## Iron-sulfur cluster assembly SufBD family protein SAOUHSC_00851 (SAOUHSC_00851) in Staphylococcus aureus

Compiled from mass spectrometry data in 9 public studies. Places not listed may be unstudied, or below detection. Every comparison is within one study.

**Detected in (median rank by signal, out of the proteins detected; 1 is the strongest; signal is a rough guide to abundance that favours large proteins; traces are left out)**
cultured cells  rank 230 of 1500 (8 studies, middle half 140 to 330)

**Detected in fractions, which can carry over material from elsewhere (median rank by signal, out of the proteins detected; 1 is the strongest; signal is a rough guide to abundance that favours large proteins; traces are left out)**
cultured cells, culture medium  rank 150 of 800 (1 study)

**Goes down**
ciprofloxacin-resistant Staphylococcus aureus (strain NCTC 8325 background); A549 cell infection environment vs TSB medium: 1.5× (n=3)
ciprofloxacin-sensitive Staphylococcus aureus (strain NCTC 8325 background); A549 cell infection environment vs TSB medium: 1.6× (n=3)
Staphylococcus aureus USA300 JE2 strains grown in Mueller-Hinton broth; monensin-resistant mutant 2 vs susceptible parent strain: 1.4× (n=2)
Staphylococcus aureus USA300 JE2 strains grown in Mueller-Hinton broth; monensin-resistant mutant 4 vs susceptible parent strain: 1.6× (n=2)